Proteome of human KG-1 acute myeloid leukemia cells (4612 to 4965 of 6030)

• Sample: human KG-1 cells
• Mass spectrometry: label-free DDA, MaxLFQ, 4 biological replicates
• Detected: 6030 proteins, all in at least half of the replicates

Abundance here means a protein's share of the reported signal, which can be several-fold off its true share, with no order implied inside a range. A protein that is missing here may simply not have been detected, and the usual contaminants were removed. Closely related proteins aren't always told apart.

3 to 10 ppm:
• ACOT8
• ACTR5
• ACYP1
• ADGRE2
• AGPAT2
• AHR
• AIDA
• ALG2
• ALG9
• ALOX5
• AMFR
• ANO10
• AP1S1
• APLP2
• APOO
• ARID3A
• ARID3B
• ARIH2
• ARL2BP
• ARL8A
• ASL
• ASPM
• ATE1
• ATG5
• ATP11C
• ATP8B4
• ATXN3
• B3GALT6
• BAK1
• BANP
• BCL10
• BDH2
• BIRC5
• BLOC1S2
• BRMS1
• C15orf39
• C17orf75
• C1orf198
• C2orf49
• C8orf82
• CAAP1
• CACTIN
• CAPN12
• CARNMT1
• CASP8AP2
• CCDC117
• CCDC25
• CCDC59
• CCDC85C
• CCNA2
• CD46
• CD99L2
• CDAN1
• CDC7
• CDK5RAP1
• CDK5RAP2
• CENPH
• CENPM
• CEP250
• CEP78
• CEPT1
• CHCHD6
• CHKA
• CHST11
• CMC1
• CNNM3
• CNOT7
• COL2A1
• COQ7
• CRBN
• CRCP
• CRK
• CST7
• CTPS2
• CTTNBP2NL
• CWC25
• CWF19L2
• DAPK3
• DCAKD
• DCP1B
• DCTN6
• DHRS7B
• DHX40
• DNMT3A
• DOK3
• DPH2
• DPYD
• DROSHA
• DST
• DYM
• E2F4
• ECHDC3
• ECSIT
• EDRF1
• EEPD1
• EHD3
• EI24
• ELMOD2
• EML2
• ERCC1
• ERG28
• ETNK1
• FAM117A
• FAM118B
• FARS2
• FAS
• FBRS
• FBXO3
• FBXO4
• FCER1G
• FCGR2A
• FDX1
• FNDC3A
• FOXP1
• FPGS
• FUT8
• FYB1
• FYTTD1
• GABARAP
• GALT
• GCC2
• GFER
• GFI1
• GHDC
• GLIPR2
• GRAMD1A
• GTF2A1
• GTPBP3
• GTPBP6
• GTSE1
• HAUS8
• HDDC2
• HEATR6
• HECTD4
• HLA-DPA1
• HMG20B
• HPF1
• HYCC1
• IFNGR1
• IL3RA
• IMPA2
• ING5
• INIP
• INPP1
• IPCEF1
• IQCB1
• KDM2B
• KLRB1
• KNSTRN
• KRIT1
• KSR1
• L3MBTL3
• LCK
• LENG1
• LETMD1
• LPIN1
• LPP
• LRIF1
• LRRC8C
• LY75
• MACO1
• MACROH2A2
• MALSU1
• MANBA
• MAP4K2
• MBD4
• MBP
• MCTP2
• MED18
• MED25
• MED27
• MED6
• MED8
• MEN1
• METTL14
• MITD1
• MLF2
• MRPL51
• MRPS18C
• MTHFSD
• MTMR14
• MXRA7
• MYADM
• MYO1E
• MZT2A
• NAF1
• NANP
• NARF
• NDUFA11
• NDUFC1
• NECAP1
• NEDD1
• NFIC
• NFX1
• NKAP
• NKTR
• NME4
• NPRL2
• NQO2
• NSL1
• NXT2
• OPTN
• PALD1
• PALM2AKAP2
• PAN3
• PBXIP1
• PCBD1
• PCGF6
• PDCL
• PDK3
• PGK2
• PGM2L1
• PHACTR4
• PHF10
• PHF2
• PIK3C2B
• PIK3CB
• PIK3R2
• PIP4P1
• PLAUR
• PLD1
• PLS1
• PMS1
• POLG
• POLR2K
• PPP1R9A
• PRDM2
• PRKAR1B
• PRMT7
• PRPF18
• PRR11
• PRUNE1
• PTDSS2
• PTPN9
• PTPRE
• PURB
• PUS3
• PUS7L
• PXN
• QSER1
• RALGAPA2
• RAP1GAP2
• RAPGEF6
• REEP6
• RICTOR
• RIGI
• RMND1
• RNF123
• RPS19BP1
• RPS6KB2
• RSAD2
• RWDD1
• RYBP
• SCARB2
• SDR39U1
• SEC61G
• SELENOH
• SERINC1
• SERPINB8
• SGPL1
• SHANK3
• SIAE
• SIRT1
• SLBP
• SLC12A6
• SLC20A1
• SLC38A10
• SLC38A2
• SLC43A1
• SMAD1
• SMG9
• SOS1
• SPI1
• SPINDOC
• SPINT2
• SPRYD4
• SPTY2D1
• SREK1IP1
• SSBP2
• ST3GAL4
• ST7
• STAG2
• STAM2
• STAMBPL1
• STEEP1
• STK11IP
• STX16
• STX8
• SURF2
• SYNJ2
• TADA3
• TAF12
• TAF7
• TBC1D10C
• TCIRG1
• TCP11L1
• TFAP4
• TGFB1
• TGFBR1
• TIMP1
• TLE5
• TLK1
• TMEM106B
• TMEM160
• TMEM161A
• TMEM164
• TMF1
• TMPPE
• TNIK
• TNIP1
• TNRC6B
• TOMM6
• TP53I11
• TRADD
• TRAPPC1
• TRIM21
• TRIM71
• TRMT13
• TSEN15
• TSEN34
• TSEN54
• TSSC4
• TTC17
• TUBB4A
• UBE2F
• UBIAD1
• ULK3
• UQCC6
• UVRAG
• VHL
• VMA21
• VPS41
• VPS50
• VRK3
• WASHC3
• WBP2
• WBP4
• WDR83
• XYLB
• YJU2
• ZCCHC17
• ZFPL1
• ZFYVE19
• ZKSCAN1
• ZNF106
• ZNF318
• ZNF346
• ZNF384
• ZNF512B
• ZNF644
• ZNF687
• ZNF800
• ZNFX1
• ZSCAN18